Homo sapiens ABT1 (Activator of basal transcription 1) [Q9ULW3] (entries 1 to 193 of 387)

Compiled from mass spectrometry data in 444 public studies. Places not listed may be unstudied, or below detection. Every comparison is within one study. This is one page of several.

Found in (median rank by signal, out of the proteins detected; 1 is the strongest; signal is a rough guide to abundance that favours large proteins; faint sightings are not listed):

- HCT-15 cells — rank 780 of 5400 (1 study)
- CHLA-266 cells — rank 590 of 2700 (1 study)
- LP-1 cells — rank 1400 of 8100 (1 study)
- OPM-2 cells — rank 1800 of 8100 (1 study)
- JJN-3 cells — rank 2100 of 8400 (1 study)
- embryoid bodies — rank 2100 of 7200 (1 study)
- NCI-H929 cells — rank 2300 of 8500 (1 study)
- PSN1 cells — rank 2400 of 8900 (1 study)
- iPSC-derived cardiomyocytes — rank 2400 of 8600 (2 studies, 2300 to 2500)
- KM12 cells — rank 2100 of 6700 (1 study)
- T-ALL cells — rank 2300 of 7500 (1 study)
- OV231 cells — rank 2300 of 7200 (1 study)
- HepG2 cells — rank 2300 of 7200 (15 studies, middle half 2100 to 2800)
- OMM2.3 cells — rank 1600 of 3300 (1 study)
- LUHMES cells — rank 1900 of 4700 (2 studies, 1500 to 2200)
- Flp-In T-REx 293 cells — rank 2500 of 8300 (1 study)
- MelJuSo cells — rank 2200 of 6700 (1 study)
- A2780 cells — rank 2400 of 7300 (3 studies, 810 to 2600)
- CHP-212 cells — rank 1200 of 1900 (1 study)
- K029A cells — rank 2300 of 6600 (1 study)
- T cells — rank 1900 of 4700 (2 studies, 1600 to 2300)
- BE(2)-C cells — rank 2500 of 7400 (1 study)
- Flp-In 293 cells — rank 2500 of 7700 (1 study)
- QBI-293 cells — rank 2400 of 7000 (1 study)
- RKO cells — rank 2400 of 6500 (6 studies, 1300 to 3200)
- H1299 cells — rank 2300 of 5900 (2 studies, 1700 to 2800)
- cultured cancer cells — rank 2700 of 8300 (1 study)
- SW620 cells — rank 2500 of 6800 (3 studies, 2400 to 3800)
- RCC4 cells — rank 2400 of 6300 (1 study)
- pluripotent stem cells — rank 2300 of 5600 (1 study)
- KCNR cells — rank 2800 of 8700 (1 study)
- lung adenocarcinoma cells — rank 2600 of 7100 (2 studies, 1500 to 3700)
- AML cells — rank 2500 of 6600 (1 study)
- AGS cells — rank 2500 of 6500 (2 studies, 1500 to 3500)
- PEO1 cells — rank 2500 of 6300 (1 study)
- HL-60 cells — rank 2400 of 5700 (3 studies, 1500 to 3200)
- SK-N-BE(2)-C cells — rank 2200 of 4700 (1 study)
- MD55A3 cells — rank 2800 of 7700 (1 study)
- pancreatic cancer cells — rank 2500 of 6300 (3 studies, 1300 to 4100)
- trophectoderm-like cells — rank 3000 of 8600 (1 study)
- MAST109 cells — rank 3000 of 8700 (1 study)
- SNU-C5 cells (Homo sapiens with Escherichia coli) — rank 3100 of 9100 (1 study)
- CD4+ T cells — rank 2900 of 7700 (2 studies, 1200 to 4600)
- EBC-1 cells — rank 2800 of 7100 (1 study)
- HEK293 cells — rank 2800 of 7100 (30 studies, middle half 2300 to 3500)
- VL-17A cells — rank 2600 of 6100 (1 study)
- D283 Med cells — rank 3300 of 9600 (1 study)
- induced pluripotent stem cells — rank 3000 of 7800 (12 studies, middle half 2600 to 4200)
- 293T cells (Homo sapiens with Severe acute respiratory syndrome coronavirus 2) — rank 2900 of 7600 (1 study)
- HEK293T cells — rank 2700 of 6300 (28 studies, middle half 2000 to 3600)
- A375R cells — rank 2600 of 5600 (1 study)
- GP2d cells — rank 2700 of 6200 (1 study)
- SNU-C5 cells — rank 3100 of 8000 (1 study)
- iPSC-derived midbrain progenitor cells — rank 2800 of 6700 (1 study)
- HSC-6 cells — rank 2000 of 3200 (1 study)
- MDA-MB-468 cells — rank 3200 of 8800 (2 studies, 2900 to 3600)
- HT-1080 cells — rank 3100 of 8200 (3 studies, 2900 to 4300)
- A431 cells — rank 3100 of 8000 (2 studies, 2100 to 4100)
- LPS141 cells — rank 2800 of 6600 (1 study)
- KYSE-270 cells — rank 3200 of 8300 (1 study)
- HCT116 cells — rank 2800 of 6300 (19 studies, middle half 2500 to 3400)
- Mast97 cells — rank 3300 of 8700 (1 study)
- K562 cells — rank 2800 of 6200 (17 studies, middle half 2300 to 3200)
- metastatic pancreatic ductal adenocarcinoma tumor — rank 3000 of 7000 (1 study)
- HEL cells — rank 2600 of 5500 (1 study)
- KMS-34 cells — rank 2500 of 4700 (1 study)
- ES-2 cells — rank 2500 of 4800 (1 study)
- RD cells — rank 3200 of 7700 (2 studies, 3000 to 3300)
- N/TERT-1 keratinocytes — rank 3000 of 6900 (1 study)
- 293T cells — rank 3200 of 7600 (1 study)
- Jurkat cells — rank 3000 of 7000 (8 studies, middle half 2800 to 3600)
- MOLM-13 cells — rank 2800 of 5800 (3 studies, 2100 to 3700)
- Burkitt lymphoma tumor — rank 2600 of 4900 (1 study)
- osteosarcoma cells — rank 3100 of 7100 (1 study)
- SK-MEL-147 cells — rank 3300 of 8000 (1 study)
- colon organoids — rank 3200 of 7500 (1 study)
- SK-OV-3 cells — rank 2300 of 3900 (1 study)
- OVCAR-8 cells — rank 3000 of 6600 (1 study)
- HFFF-TERT fibroblasts (Homo sapiens with human cytomegalovirus) — rank 2800 of 5800 (1 study)
- PLB-985 cells — rank 2900 of 5900 (1 study)
- umbilical vein endothelial cells — rank 3000 of 6500 (1 study)
- regulatory T cells — rank 2100 of 3100 (1 study)
- U937 cells — rank 2900 of 5800 (5 studies, 2500 to 3800)
- 1321N1 cells — rank 3900 of 11000 (1 study)
- T24 cells — rank 3300 of 7700 (2 studies, 3000 to 3700)
- Huh7 cells (Homo sapiens with Severe acute respiratory syndrome coronavirus 2) — rank 3300 of 7600 (1 study)
- MM.1S cells — rank 3200 of 6900 (4 studies, 1900 to 4400)
- EGI-1 cells — rank 2900 of 5800 (1 study)
- MDA-MB-231 cells — rank 3100 of 6400 (11 studies, middle half 2800 to 3600)
- CD8+ CAR-T cells — rank 3100 of 6400 (1 study)
- RPMI-8226 cells — rank 3000 of 6200 (2 studies, 2700 to 3300)
- Huh7 cells (Homo sapiens with MERS coronavirus) — rank 3200 of 6900 (1 study)
- stem cell-derived cerebral organoids — rank 2900 of 5600 (1 study)
- MCF7 cells — rank 3400 of 7500 (10 studies, middle half 2800 to 4400)
- T-REx-293 cells — rank 3700 of 8900 (1 study)
- hESC-derived organoids — rank 3300 of 7200 (1 study)
- SK-N-BE(2) cells — rank 2900 of 5600 (1 study)
- TIG-3 cells — rank 3200 of 6700 (1 study)
- JHOC-5 cells — rank 3300 of 6900 (2 studies, 3200 to 3400)
- dermal fibroblasts — rank 3000 of 5700 (2 studies, 190 to 5800)
- colon cancer cells — rank 3100 of 6100 (1 study)
- SUM159PT cells — rank 3300 of 6800 (2 studies, 1800 to 4800)
- MIA PaCa-2 cells — rank 3100 of 6100 (7 studies, 1400 to 4600)
- A549 cells (Homo sapiens with Human adenovirus C serotype 5) — rank 3000 of 5600 (1 study)
- iPSC-derived cardiomyocyte differentiation culture — rank 2600 of 4400 (1 study)
- Huh7 cells — rank 3400 of 7400 (9 studies, middle half 2600 to 4100)
- DLD-1 cells — rank 3500 of 7800 (4 studies, 1800 to 4800)
- A375 cells — rank 3300 of 6800 (7 studies, 2200 to 5000)
- NALM-6 cells — rank 3600 of 8100 (1 study)
- WM239A cells — rank 3400 of 7200 (1 study)
- IGROV1 cells — rank 2900 of 5200 (1 study)
- OCI-AML2 cells — rank 2900 of 5200 (2 studies, 1800 to 4100)
- MCF10A cells — rank 3500 of 7300 (4 studies, 3300 to 4500)
- HEK293 Flp-In cells — rank 3700 of 8400 (1 study)
- A549 cells (Homo sapiens with Influenza A virus) — rank 3800 of 8800 (2 studies, 3600 to 4000)
- HMC3 cells — rank 3700 of 8100 (2 studies, 3400 to 4000)
- naive T cells — rank 3000 of 5400 (1 study)
- Merkel cell carcinoma xenograft tumor (Homo sapiens with Mus musculus) — rank 4200 of 11000 (1 study)
- HaCaT cells — rank 3800 of 8400 (3 studies, 3300 to 4100)
- KG-1 cells — rank 3200 of 6000 (1 study)
- H441 cells — rank 3600 of 7700 (2 studies, 3500 to 3700)
- SW1463 cells — rank 3800 of 8600 (1 study)
- IMR-90 cells — rank 3600 of 7500 (1 study)
- CHME3 cells — rank 2500 of 3800 (1 study)
- SH-SY5Y cells — rank 3800 of 8600 (8 studies, middle half 3400 to 4200)
- embryonic stem cells — rank 3500 of 7200 (5 studies, 2200 to 4200)
- Panc-1 cells — rank 3400 of 6600 (5 studies, 3000 to 3900)
- AMO-1 cells — rank 2600 of 3900 (2 studies, 1800 to 3400)
- HT-29 cells — rank 3800 of 8300 (4 studies, 3000 to 4100)
- HepAD38 cells — rank 2800 of 4400 (1 study)
- SK-N-BE(2) cells (Homo sapiens with Human alphaherpesvirus 3) — rank 3100 of 5600 (1 study)
- OV81.2 cells — rank 3500 of 7200 (1 study)
- foreskin fibroblasts — rank 3600 of 7200 (1 study)
- BT-474 cells — rank 3600 of 7300 (2 studies, 2900 to 4300)
- A549 cells — rank 3600 of 7400 (14 studies, middle half 3100 to 4300)
- BLM cells — rank 3700 of 7700 (1 study)
- gastric cancer cell lines — rank 3700 of 7500 (1 study)
- SW480 cells — rank 3500 of 6900 (7 studies, 2100 to 4600)
- RC-K8 cells — rank 3800 of 7800 (1 study)
- HAP1 cells — rank 3600 of 7100 (10 studies, middle half 2400 to 4000)
- SK-MEL-28 cells — rank 4400 of 11000 (1 study)
- CD4+ CAR-T cells — rank 3100 of 5100 (1 study)
- LNCaP AI cells — rank 3500 of 6700 (1 study)
- iPSC-derived cardiac cells — rank 3500 of 6800 (1 study)
- memory T cells — rank 3200 of 5500 (1 study)
- UM-UC-3 cells — rank 3100 of 5200 (1 study)
- SU.86.86 cells — rank 3800 of 7900 (1 study)
- NCI-H2030 cells — rank 3400 of 6200 (1 study)
- UT-7 cells — rank 3300 of 5900 (1 study)
- NCI-H1975 cells — rank 3900 of 7900 (1 study)
- Ramos cells — rank 3500 of 6600 (1 study)
- EA.hy926 cells — rank 3800 of 7900 (2 studies, 3600 to 4100)
- Hep3B2.1-7 cells — rank 3500 of 6600 (1 study)
- HaCaT cells (Homo sapiens with Human alphaherpesvirus 1) — rank 3300 of 5800 (1 study)
- colorectal cancer organoids — rank 3500 of 6300 (2 studies, 2700 to 4200)
- neural progenitor cells — rank 3700 of 7300 (3 studies, 3200 to 3800)
- brain endothelial cells — rank 4000 of 8500 (1 study)
- OVCAR-3 cells — rank 4100 of 8700 (2 studies, 3300 to 4900)
- melanoma — rank 3800 of 7400 (2 studies, 3000 to 4500)
- Kasumi-1 cells — rank 3400 of 5900 (1 study)
- giant cell tumor of bone cells — rank 3700 of 7000 (1 study)
- breast tumor — rank 3000 of 4600 (1 study)
- Huh7 cells (Homo sapiens with SARS coronavirus) — rank 3600 of 6500 (1 study)
- HUVEC — rank 4100 of 8500 (3 studies, 4000 to 4400)
- kidney endothelial cells — rank 4100 of 8500 (1 study)
- prostate cancer cells — rank 4100 of 8400 (2 studies, 3500 to 4600)
- 143B cells — rank 3000 of 4500 (1 study)
- A549-ACE2 cells (Homo sapiens with Severe acute respiratory syndrome-related coronavirus) — rank 3400 of 5700 (1 study)
- luminal progenitor cells — rank 3400 of 5800 (1 study)
- NB4 cells — rank 3500 of 6000 (1 study)
- LS1034 cells — rank 4000 of 7900 (1 study)
- RS4;11 cells — rank 3400 of 5800 (1 study)
- lung endothelial cells — rank 4100 of 8500 (1 study)
- KBM-7 cells — rank 3900 of 7500 (1 study)
- aortic endothelial cells — rank 4200 of 8600 (1 study)
- NT2-D1 cells — rank 3100 of 4800 (1 study)
- DAOY cells — rank 3800 of 7000 (1 study)
- MV4-11 cells — rank 3700 of 6700 (3 studies, 3600 to 4100)
- SK-MEL-2 cells — rank 3700 of 6600 (1 study)
- NCI-H660 cells — rank 4400 of 9500 (1 study)
- SIG-M5 cells — rank 3500 of 5800 (1 study)
- OE33 cells — rank 3400 of 5500 (1 study)
- U2OS cells — rank 3700 of 6600 (9 studies, middle half 3300 to 4400)
- Hs 578T cells — rank 3500 of 5600 (2 studies, 3000 to 3900)
- HMy2.C1R cells — rank 4100 of 7700 (1 study)
- PL-21 cells — rank 3500 of 5700 (1 study)
- Calu-3 cells — rank 4000 of 7400 (2 studies, 3900 to 4200)
- cultured breast cell line — rank 3900 of 6900 (1 study)
- MFM223 and MDA-MB-231 cells — rank 3900 of 6900 (1 study)
- peripheral blood AML blasts — rank 3500 of 5500 (1 study)
- MM6 cells — rank 3600 of 5900 (1 study)
- HEL92.1.7 cells — rank 3600 of 5800 (1 study)
- T47D cells — rank 3200 of 4800 (1 study)